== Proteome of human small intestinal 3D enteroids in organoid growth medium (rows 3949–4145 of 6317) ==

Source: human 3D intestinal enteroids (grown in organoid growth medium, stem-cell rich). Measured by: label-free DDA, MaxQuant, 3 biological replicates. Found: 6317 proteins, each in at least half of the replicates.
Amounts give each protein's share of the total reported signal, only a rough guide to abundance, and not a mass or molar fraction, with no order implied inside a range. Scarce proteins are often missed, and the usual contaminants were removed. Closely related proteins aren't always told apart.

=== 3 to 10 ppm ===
symbol	protein name
AAGAB	Alpha- and gamma-adaptin-binding protein p34
ACAD11	Acyl-CoA dehydrogenase family member 11
ADISSP	Adipose-secreted signaling protein
AKAP8L	A-kinase anchor protein 8-like
AKR1D1	Aldo-keto reductase family 1 member D1
ALG6	Dolichyl pyrophosphate Man9GlcNAc2 alpha-1,3-glucosyltransferase
ANKMY2	Ankyrin repeat and MYND domain-containing protein 2
ANPEP	Aminopeptidase N
ANTXR2	Anthrax toxin receptor 2
ANXA9	Annexin A9
APIP	Methylthioribulose-1-phosphate dehydratase
ARHGEF5	Rho guanine nucleotide exchange factor 5
ASF1B	Histone chaperone ASF1B
ATAD2	ATPase family AAA domain-containing protein 2
ATG2A	Autophagy-related protein 2 homolog A
ATOX1	Copper transport protein ATOX1
BET1	BET1 homolog
BPTF	Nucleosome-remodeling factor subunit BPTF
C11orf68	UPF0696 protein C11orf68
C1D	Nuclear nucleic acid-binding protein C1D
C6orf132	Uncharacterized protein C6orf132
CCNT1	Cyclin-T1
CD2BP2	CD2 antigen cytoplasmic tail-binding protein 2
CDK5	Cyclin-dependent kinase 5
CGGBP1	CGG triplet repeat-binding protein 1
CHCHD1	Small ribosomal subunit protein mS37
CHLSN	Protein cholesin
CHMP6	Charged multivesicular body protein 6
CMC2	COX assembly mitochondrial protein 2 homolog
CMTR1	Cap-specific mRNA (nucleoside-2'-O-)-methyltransferase 1
COLGALT2	Procollagen galactosyltransferase 2
COX7A2L	Cytochrome c oxidase subunit 7A2-like, mitochondrial
CRACD	Capping protein-inhibiting regulator of actin dynamics
CWC27	Spliceosome-associated protein CWC27 homolog
CWF19L1	CWF19-like protein 1
DAB2IP	Disabled homolog 2-interacting protein
DCAKD	Dephospho-CoA kinase domain-containing protein
DGLUCY	D-glutamate cyclase, mitochondrial
DHRS3	Short-chain dehydrogenase/reductase 3
DIDO1	Death-inducer obliterator 1
ECSIT	Evolutionarily conserved signaling intermediate in Toll pathway, mitochondrial
EDC3	Enhancer of mRNA-decapping protein 3
EED	Polycomb protein EED
EEPD1	Endonuclease/exonuclease/phosphatase family domain-containing protein 1
EFR3A	Protein EFR3 homolog A
EHF	ETS homologous factor
EHMT2	Histone-lysine N-methyltransferase EHMT2
EI24	Etoposide-induced protein 2.4 homolog
ELOA	Elongin-A
ERN2	Serine/threonine-protein kinase/endoribonuclease IRE2
EXOC6B	Exocyst complex component 6B
EXOSC9	Exosome complex component RRP45
FAM169A	Soluble lamin-associated protein of 75 kDa
FAM20B	Glycosaminoglycan xylosylkinase
FAM8A1	Protein FAM8A1
FHIP1B	FHF complex subunit HOOK-interacting protein 1B
FKBP5	Peptidyl-prolyl cis-trans isomerase FKBP5
GBP2	Guanylate-binding protein 2
GDE1	Glycerophosphodiester phosphodiesterase 1
GSTA1	Glutathione S-transferase A1
GTF3C4	General transcription factor 3C polypeptide 4
HLTF	Helicase-like transcription factor
HNF4A	Hepatocyte nuclear factor 4-alpha
ICMT	Protein-S-isoprenylcysteine O-methyltransferase
IGSF8	Immunoglobulin superfamily member 8
IQGAP3	Ras GTPase-activating-like protein IQGAP3
JAK1	Tyrosine-protein kinase JAK1
JUND	Transcription factor JunD
KRR1	KRR1 small subunit processome component homolog
LIPE	Hormone-sensitive lipase
LRAT	Lecithin retinol acyltransferase
LRRC40	Leucine-rich repeat-containing protein 40
LYRM7	Complex III assembly factor LYRM7
MAD2L1	Mitotic spindle assembly checkpoint protein MAD2A
MAK16	Protein MAK16 homolog
MAPKAPK3	MAP kinase-activated protein kinase 3
MARCHF5	E3 ubiquitin-protein ligase MARCHF5
MARK3	MAP/microtubule affinity-regulating kinase 3
MBD2	Methyl-CpG-binding domain protein 2
MED13	Mediator of RNA polymerase II transcription subunit 13
MED23	Mediator of RNA polymerase II transcription subunit 23
METAP2	Methionine aminopeptidase 2
METTL15	12S rRNA N(4)-cytidine methyltransferase METTL15
MICAL2	[F-actin]-monooxygenase MICAL2
MINDY1	Ubiquitin carboxyl-terminal hydrolase MINDY-1
MIOS	GATOR2 complex protein MIOS
MRPL55	Large ribosomal subunit protein mL55
MTIF3	Translation initiation factor IF-3, mitochondrial
MTMR1	Phosphatidylinositol-3-phosphate phosphatase MTMR1
MUC17	Mucin-17
MYO19	Unconventional myosin-XIX
MZT2B	Mitotic-spindle organizing protein 2B
NACC1	Nucleus accumbens-associated protein 1
NDUFAF7	Protein arginine methyltransferase NDUFAF7, mitochondrial
NEDD4	E3 ubiquitin-protein ligase NEDD4
NGEF	Ephexin-1
NHERF2	Na(+)/H(+) exchange regulatory cofactor NHE-RF2
NIPBL	Nipped-B-like protein
NMRAL1	NmrA-like family domain-containing protein 1
NOL7	U3 small nucleolar RNA-associated protein NOL7
NPTN	Neuroplastin
NUFIP2	FMR1-interacting protein NUFIP2
OGFOD3	2-oxoglutarate and iron-dependent oxygenase domain-containing protein 3
ORMDL1	ORM1-like protein 1
OXR1	Oxidation resistance protein 1
PAF1	RNA polymerase II-associated factor 1 homolog
PAFAH2	Platelet-activating factor acetylhydrolase 2, cytoplasmic
PAIP2	Polyadenylate-binding protein-interacting protein 2
PAPSS2	Bifunctional 3'-phosphoadenosine 5'-phosphosulfate synthase 2
PARP14	Protein mono-ADP-ribosyltransferase PARP14
PARS2	Probable proline--tRNA ligase, mitochondrial
PDZD8	PDZ domain-containing protein 8
PEX16	Peroxisomal membrane protein PEX16
PIK3C3	Phosphatidylinositol 3-kinase catalytic subunit type 3
PIK3R2	Phosphatidylinositol 3-kinase regulatory subunit beta
PIN4	Peptidyl-prolyl cis-trans isomerase NIMA-interacting 4
PIP4P1	Type 1 phosphatidylinositol 4,5-bisphosphate 4-phosphatase
PLCE1	1-phosphatidylinositol 4,5-bisphosphate phosphodiesterase epsilon-1
PLD1	Phospholipase D1
POLR2G	DNA-directed RNA polymerase II subunit RPB7
PPP1R12C	Protein phosphatase 1 regulatory subunit 12C
PRPF38B	Pre-mRNA-splicing factor 38B
PRR15	Proline-rich protein 15
PRR15L	Proline-rich protein 15-like protein
RABGGTB	Geranylgeranyl transferase type-2 subunit beta
REEP4	Receptor expression-enhancing protein 4
RFT1	Man(5)GlcNAc(2)-PP-dolichol translocation protein RFT1
RTN1	Reticulon-1
RTN4IP1	NAD(P)H oxidoreductase RTN4IP1, mitochondrial
RXRB	Retinoic acid receptor RXR-beta
SCG2	Secretogranin-2
SEMA3B	Semaphorin-3B
SERPINA4	Kallistatin
SERPINB2	Plasminogen activator inhibitor 2
SHOC2	Leucine-rich repeat protein SHOC-2
SLAIN2	SLAIN motif-containing protein 2
SLC25A17	Peroxisomal membrane protein PMP34
SLC35A3	UDP-N-acetylglucosamine transporter
SLC39A11	Zinc transporter ZIP11
SLC4A7	Sodium bicarbonate cotransporter 3
SLC50A1	Sugar transporter SWEET1
SNX7	Sorting nexin-7
SOX9	Transcription factor SOX-9
SPRYD7	SPRY domain-containing protein 7
SQSTM1	Sequestosome-1
SRBD1	S1 RNA-binding domain-containing protein 1
SSU72	RNA polymerase II subunit A C-terminal domain phosphatase SSU72
ST3GAL1	CMP-N-acetylneuraminate-beta-galactosamide-alpha-2,3-sialyltransferase 1
STK4	Serine/threonine-protein kinase 4
SUPV3L1	ATP-dependent RNA helicase SUPV3L1, mitochondrial
SYTL4	Synaptotagmin-like protein 4
TAMM41	Phosphatidate cytidylyltransferase, mitochondrial
TBC1D10A	TBC1 domain family member 10A
TBC1D10B	TBC1 domain family member 10B
TLE3	Transducin-like enhancer protein 3
TMEM11	Transmembrane protein 11, mitochondrial
TMEM208	Transmembrane protein 208
TMEM238	Transmembrane protein 238
TMEM68	DGAT1/2-independent enzyme synthesizing storage lipids
TMTC3	Protein O-mannosyl-transferase TMTC3
TNS3	Tensin-3
TOR1A	Torsin-1A
TP53RK	EKC/KEOPS complex subunit TP53RK
TPRKB	EKC/KEOPS complex subunit TPRKB
TRAM1	Translocating chain-associated membrane protein 1
TRAPPC4	Trafficking protein particle complex subunit 4
TRAPPC8	Trafficking protein particle complex subunit 8
TRAPPC9	Trafficking protein particle complex subunit 9
TRIM33	E3 ubiquitin-protein ligase TRIM33
TRIR	Telomerase RNA component interacting RNase
TRMT6	tRNA (adenine(58)-N(1))-methyltransferase non-catalytic subunit TRM6
TSC22D2	TSC22 domain family protein 2
TUT7	Terminal uridylyltransferase 7
TXNDC9	Thioredoxin domain-containing protein 9
UBA7	Ubiquitin-like modifier-activating enzyme 7
UBE2G1	Ubiquitin-conjugating enzyme E2 G1
UBL4A	Ubiquitin-like protein 4A
UHRF1	E3 ubiquitin-protein ligase UHRF1
UNC13D	Protein unc-13 homolog D
URB2	Unhealthy ribosome biogenesis protein 2 homolog
USP48	Ubiquitin carboxyl-terminal hydrolase 48
USP6NL	USP6 N-terminal-like protein
VCPIP1	Deubiquitinating protein VCPIP1
VPS26C	Vacuolar protein sorting-associated protein 26C
VPS33B	Vacuolar protein sorting-associated protein 33B
VPS4A	Vacuolar protein sorting-associated protein 4A
WASH6P	WAS protein family homolog 6
WDR4	tRNA (guanine-N(7)-)-methyltransferase non-catalytic subunit WDR4
WDR70	WD repeat-containing protein 70
WIPF2	WAS/WASL-interacting protein family member 2
YIF1B	Protein YIF1B
YIPF3	Protein YIPF3
YIPF5	Protein YIPF5
YME1L1	ATP-dependent zinc metalloprotease YME1L1
ZBTB7A	Zinc finger and BTB domain-containing protein 7A
ZC3H11A	Zinc finger CCCH domain-containing protein 11A
ZFP91	E3 ubiquitin-protein ligase ZFP91